## Heat stress versus control in Cleopatra mandarin leaves

Cleopatra mandarin plants (Citrus reshni) were held at 40 °C for five days and their leaves compared with those of unstressed plants. This rootstock tolerates drought and salinity but is sensitive to high temperatures. Heat unfolds proteins and induces chaperones such as heat shock proteins.

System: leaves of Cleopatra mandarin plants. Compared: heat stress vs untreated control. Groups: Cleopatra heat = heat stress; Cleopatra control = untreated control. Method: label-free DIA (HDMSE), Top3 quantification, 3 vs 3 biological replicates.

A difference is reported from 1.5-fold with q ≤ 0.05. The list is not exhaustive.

Of 1386 proteins tested, 75 were higher and 77 lower in “Cleopatra heat” than in “Cleopatra control”.

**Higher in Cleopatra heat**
• XP_015387776.1, superoxide dismutase Fe, chloroplastic-like isoform X4 — 110×, 3/3 agree
• XP_006478285.1, 22.0 kDa heat shock protein — 110×, 3/3 agree
• XP_006488309.1, 17.4 kda class i heat shock protein-like — 62×, 3/3 agree
• XP_006469964.1, Small heat shock protein, chloroplastic — 44×, 3/3 agree
• XP_006488427.1, 17.3 kDa class I heat shock protein-like — 20×, 3/3 agree
• XP_006486883.1, probable zinc metallopeptidase EGY3, chloroplastic — 19×, 3/3 agree
• XP_024952535.1, Dna damage-repair/toleration protein drt102 — 18×, 3/3 agree
• XP_006493186.1, Small heat shock protein, chloroplastic isoform x1 — 18×, 3/3 agree
• XP_006474456.1, 17.3 kda class ii heat shock protein-like — 17×, 3/3 agree
• XP_006486820.1, pathogenesis-related protein 1-like — 10×, 2/2 agree
• XP_006473574.1, thioredoxin H1 — 10×, 3/3 agree
• XP_006490631.1, Heat shock protein 83 — 9.6×, 3/3 agree
• XP_006480586.1, L-ascorbate peroxidase 2, cytosolic — 9.2×, 3/3 agree
• XP_006480920.1, class I heat shock protein-like — 8.3×, 3/3 agree
• XP_006465333.1, 26.5 kda heat shock protein, mitochondrial — 7.5×, 3/3 agree
• XP_006488270.1, 17.4 kDa class I heat shock protein-like — 7.1×, 3/3 agree
• XP_006469891.1, Adp,atp carrier protein 3, mitochondrial — 6×, 3/3 agree
• XP_006488422.1, 17.3 kda class i heat shock protein-like — 6×, 3/3 agree
• XP_006485903.1, Elongation factor 1-alpha — 4.3×, 3/3 agree
• XP_006477653.1, Chaperone protein clpb1 — 4.1×, 3/3 agree
• XP_006481937.1, Protein dj-1 homolog d isoform x2 — 3.8×, 3/3 agree
• XP_006467463.1, calcyclin-binding protein isoform X1 — 3.7×, 3/3 agree
• XP_006477255.1, Hsp70-hsp90 organizing protein 3-like — 3.6×, 3/3 agree
• XP_006493620.1, Protein dj-1 homolog b-like — 3.1×, 3/3 agree
• XP_006477979.1, Probable glutathione s-transferase — 3×, 3/3 agree
• XP_006486450.1, 18.1 kda class i heat shock protein-like — 2.9×, 3/3 agree
• XP_006479908.1, Glutathione s-transferase f6 — 2.6×, 3/3 agree
• XP_006478015.1, Probable glutathione s-transferase — 2.6×, 3/3 agree
• XP_006484731.1, Probable glutathione s-transferase — 2.5×, 3/3 agree
• XP_006484274.1, Heat shock protein 90-5, chloroplastic — 2.5×, 3/3 agree
• XP_006492256.1, uncharacterized protein LOC102631122 — 2.4×, 3/3 agree
• XP_024950163.1, Uncharacterized protein loc112496878, partial — 2.4×, 3/3 agree
• XP_024952206.1, tetraketide alpha-pyrone reductase 1-like isoform X3 — 2.4×, 3/3 agree
• XP_006487788.1, pathogenesis-related protein PR-4-like — 2.3×, 3/3 agree
• XP_024949378.1, protein DJ-1 homolog B-like — 2.3×, 3/3 agree
• XP_006487844.1, Dnaj protein homolog anj1 — 2.3×, 3/3 agree
• XP_006477040.1, ATP synthase subunit delta', mitochondrial — 2.2×, 3/3 agree
• XP_006473673.1, Endoplasmin homolog — 2.1×, 3/3 agree
• XP_006475658.1, Peroxiredoxin-2 — 2×, 3/3 agree
• XP_006477857.1, 21 kda seed protein-like — 2×, 3/3 agree
• XP_006492841.1, Activator of 90 kda heat shock protein atpase homolog — 2×, 3/3 agree
• NP_001276072.1, Uncharacterized protein loc102629088 — 2×, 3/3 agree
• XP_006482689.1, Chaperone protein clpb3, chloroplastic isoform x1 — 2×, 3/3 agree
• XP_015381228.1, Low quality protein, protein dj-1 homolog b-like — 1.9×, 3/3 agree
• XP_015387465.1, Probable nucleoredoxin 1 isoform x2 — 1.9×, 3/3 agree
• XP_006484806.1, Peptidyl-prolyl cis-trans isomerase fkbp62 — 1.9×, 3/3 agree
• XP_006479149.1, 5-methyltetrahydropteroyltriglutamate--homocysteine methyltransferase 1-like — 1.9×, 3/3 agree
• XP_006492150.1, Chaperonin cpn60-2, mitochondrial — 1.8×, 3/3 agree
• XP_006472526.1, Glutathione transferase gst 23-like — 1.8×, 3/3 agree
• XP_024949455.1, Succinate-semialdehyde dehydrogenase, mitochondrial isoform x3 — 1.8×, 3/3 agree
• XP_006471887.1, Upf0603 protein at1g54780, chloroplastic isoform x1 — 1.7×, 3/3 agree
• XP_006482135.1, Protein c2-domain aba-related 4-like isoform x2 — 1.7×, 3/3 agree
• XP_006491337.1, Cytochrome b5 — 1.7×, 3/3 agree
• XP_006489316.1, Stem-specific protein tsjt1 — 1.7×, 3/3 agree
• XP_006492896.1, Ankyrin repeat domain-containing protein 2b-like — 1.7×, 3/3 agree
• XP_006491749.1, Acetylornithine deacetylase — 1.6×, 3/3 agree
• XP_006468711.1, Universal stress protein a-like protein — 1.6×, 3/3 agree
• XP_006475932.1, Seed lectin-like — 1.6×, 3/3 agree
• XP_006490305.1, Sorbitol dehydrogenase isoform x4 — 1.6×, 3/3 agree
• XP_006488950.1, Rubisco large subunit-binding protein subunit beta, chloroplastic — 1.5×, 3/3 agree
• XP_006484981.1, Glutathione s-transferase f9-like — 1.5×, 3/3 agree

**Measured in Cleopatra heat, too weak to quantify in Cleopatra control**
• XP_015386988.1, uncharacterized protein LOC107177563 — 3/3 replicates
• XP_006484020.1, small heat shock protein, chloroplastic-like — 3/3 replicates
• XP_006474770.1, ubiquitin-conjugating enzyme E2-17 kDa isoform X2 — 3/3 replicates
• XP_006473246.1, patellin-3 — 3/3 replicates
• XP_006492671.1, peroxidase 15-like — 3/3 replicates
• XP_006493301.1, actin-101 — 3/3 replicates
• XP_024957411.1, methylesterase 1-like — 3/3 replicates
• XP_006464413.1, ras-related protein RABD2a — 3/3 replicates
• XP_006469375.1, 60S ribosomal protein L5 — 3/3 replicates
• XP_006466826.1, gamma carbonic anhydrase 1, mitochondrial — 3/3 replicates
• XP_006470616.1, chaperonin-like RbcX protein 2, chloroplastic — 3/3 replicates
• XP_006487823.1, 14-3-3-like protein D — 3/3 replicates
• XP_006493807.1, 60S ribosomal protein L13a-4 — 3/3 replicates
• XP_006490290.1, probable fructokinase-7 — 3/3 replicates

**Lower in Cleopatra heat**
• XP_006489581.2, basic 7S globulin-like — 9.5×, 3/3 agree
• XP_006487337.1, probable cysteine protease RD19B — 8.5×, 3/3 agree
• XP_006475009.1, glucan endo-1,3-beta-glucosidase 12 — 7.5×, 3/3 agree
• XP_006492904.1, Oxygen-dependent coproporphyrinogen-iii oxidase, chloroplastic isoform x2 — 6.4×, 3/3 agree
• XP_006466405.1, Probable xyloglucan endotransglucosylase/hydrolase protein 6 — 6.2×, 3/3 agree
• P49043, Vacuolar-processing enzyme — 6.1×, 3/3 agree
• XP_006491364.1, granule-bound starch synthase 1, chloroplastic/amyloplastic — 5.4×, 3/3 agree
• XP_006473782.1, 1,4-alpha-glucan-branching enzyme 1, chloroplastic/amyloplastic-like isoform X5 — 4.9×, 3/3 agree
• XP_006492439.1, Pectin acetylesterase 6-like — 4.3×, 3/3 agree
• XP_006480359.1, 40s ribosomal protein s3a — 4.3×, 3/3 agree
• XP_024955499.1, ubiquitin-conjugating enzyme E2 28 isoform X3 — 4.1×, 3/3 agree
• XP_006475035.1, Aspartic proteinase a1 — 4×, 3/3 agree
• XP_006484538.1, Serine carboxypeptidase-like 35 — 3.9×, 3/3 agree
• XP_006483510.1, aspartyl protease family protein At5g10770-like — 3.8×, 3/3 agree
• XP_006466861.1, Peroxidase 72 — 3.8×, 3/3 agree
• XP_006494578.1, Caffeic acid 3-o-methyltransferase-like — 3.5×, 3/3 agree
• XP_006486757.1, subtilisin-like protease SBT1.6 — 3.2×, 2/2 agree
• XP_006473573.1, Beta-galactosidase 5 isoform x2 — 3.2×, 3/3 agree
• XP_006473584.1, Cysteine proteinase 15a-like — 3.2×, 3/3 agree
• XP_006495438.3, cysteine proteinase inhibitor 6-like, partial — 3.1×, 3/3 agree
• XP_006470436.1, L-ascorbate oxidase-like — 3×, 3/3 agree
• XP_006485768.1, Protein aspartic protease in guard cell 1 — 3×, 3/3 agree
• XP_006485587.1, Serine carboxypeptidase-like — 3×, 3/3 agree
• XP_006474917.1, 30s ribosomal protein s10, chloroplastic — 2.8×, 3/3 agree
• XP_006480336.1, Pectin acetylesterase 10-like — 2.8×, 3/3 agree
• NP_001306992.1, Protein trichome birefringence-like 38 precursor — 2.8×, 3/3 agree
• XP_006474400.1, bifunctional purple acid phosphatase 26 — 2.8×, 3/3 agree
• XP_006474161.1, Probable xyloglucan endotransglucosylase/hydrolase protein 23 — 2.8×, 3/3 agree
• XP_006490393.1, tubulin beta-1 chain — 2.8×, 3/3 agree
• XP_006492082.1, Uncharacterized protein loc102621535 — 2.7×, 3/3 agree
• XP_006492570.1, Stromal 70 kda heat shock-related protein, chloroplastic — 2.7×, 3/3 agree
• XP_006487431.1, Probable amidase at4g34880 — 2.6×, 3/3 agree
• XP_006481494.1, phenylalanine ammonia-lyase-like — 2.5×, 3/3 agree
• XP_024955155.1, Protein hothead-like isoform x5 — 2.4×, 3/3 agree
• XP_006471636.1, Pectin acetylesterase 8 — 2.4×, 3/3 agree
• XP_006470286.1, Glutaredoxin-like — 2.4×, 3/3 agree
• XP_006491433.1, Cathepsin b-like protease 2 isoform x1 — 2.3×, 3/3 agree
• XP_006494804.1, peroxidase A2-like — 2.2×, 3/3 agree
• XP_006489296.1, Basic 7s globulin-like — 2.2×, 3/3 agree
• XP_006476776.1, 1-deoxy-D-xylulose 5-phosphate reductoisomerase, chloroplastic — 2.2×, 3/3 agree
• XP_006474966.1, Glycerophosphodiester phosphodiesterase gdpdl3 — 2.1×, 3/3 agree
• XP_006465903.1, Subtilisin-like protease sbt1.4 — 2×, 3/3 agree
• XP_006469451.1, Fasciclin-like arabinogalactan protein 2 — 1.9×, 3/3 agree
• XP_006489328.1, Glucose-1-phosphate adenylyltransferase large subunit 3, chloroplastic/amyloplastic — 1.9×, 3/3 agree
• XP_006484597.1, uncharacterized protein LOC102628651 isoform X1 — 1.9×, 3/3 agree
• XP_024950574.1, Berberine bridge enzyme-like 21 — 1.9×, 3/3 agree
• XP_006473275.1, Cysteine proteinase rd21a — 1.8×, 3/3 agree
• XP_006476150.1, Burp domain protein rd22 — 1.8×, 3/3 agree
• XP_006494826.1, D-3-phosphoglycerate dehydrogenase 2, chloroplastic-like — 1.8×, 3/3 agree
• XP_006475531.1, 12-oxophytodienoate reductase 3 — 1.8×, 3/3 agree
• XP_006475148.1, uncharacterized protein LOC102609098 — 1.7×, 3/3 agree
• XP_006474142.1, Xylose isomerase — 1.7×, 3/3 agree
• XP_006488528.1, Peptidyl-prolyl cis-trans isomerase cyp20-1 — 1.7×, 3/3 agree
• XP_006482555.1, Aldose 1-epimerase-like — 1.7×, 3/3 agree
• XP_006479844.1, Peroxidase 3 — 1.6×, 3/3 agree

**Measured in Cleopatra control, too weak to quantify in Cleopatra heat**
• XP_024953268.1, eukaryotic initiation factor 4A-2 isoform X1 — 3/3 replicates
• XP_006466815.1, putative glucose-6-phosphate 1-epimerase — 3/3 replicates
• XP_006474385.1, pyrophosphate-energized vacuolar membrane proton pump — 3/3 replicates
• XP_006474427.1, eukaryotic initiation factor 4A-15-like — 3/3 replicates
• XP_024953920.1, anthranilate N-methyltransferase-like — 3/3 replicates
• XP_006466259.1, 40S ribosomal protein S6 — 3/3 replicates
• XP_006493443.1, ribulose bisphosphate carboxylase/oxygenase activase, chloroplastic isoform X1 — 3/3 replicates
• XP_006468946.1, probable xyloglucan endotransglucosylase/hydrolase protein 5 — 3/3 replicates
• XP_006488483.1, uncharacterized protein LOC102611033 — 3/3 replicates
• XP_006471283.1, 3-oxo-Delta(4,5)-steroid 5-beta-reductase-like isoform X2 — 3/3 replicates
• XP_006468893.1, alpha-mannosidase At3g26720-like — 3/3 replicates
• XP_006484069.1, proteasome subunit beta type-5-B-like isoform X1 — 3/3 replicates
• XP_024954285.1, caffeic acid 3-O-methyltransferase 1-like — 3/3 replicates
• XP_006479993.1, 60S ribosomal protein L18-2 — 3/3 replicates
• XP_006489307.1, basic 7S globulin-like — 3/3 replicates
• XP_006490701.1, non-functional NADPH-dependent codeinone reductase 2-like — 3/3 replicates
• XP_006486063.1, ras-related protein RABE1a-like — 3/3 replicates
• XP_006474154.1, probable xyloglucan endotransglucosylase/hydrolase protein 23 — 3/3 replicates
• XP_006468676.1, alpha-galactosidase 1-like — 3/3 replicates
• XP_006466549.1, ADP-ribosylation factor 1 — 3/3 replicates
• XP_006485043.1, superoxide dismutase Fe, chloroplastic-like isoform X2 — 3/3 replicates
• XP_006485968.1, glutathione S-transferase L3 — 3/3 replicates

A chloroplast Fe superoxide dismutase and a 22 kDa heat shock protein show the largest increases, followed by many small heat shock proteins, HSP83 and ClpB chaperones. Several glutathione S-transferases also rise. Decreases are rich in cell-wall remodelling enzymes and secreted proteases, such as xyloglucan endotransglucosylases, pectin acetylesterases, serine carboxypeptidases and aspartic proteases.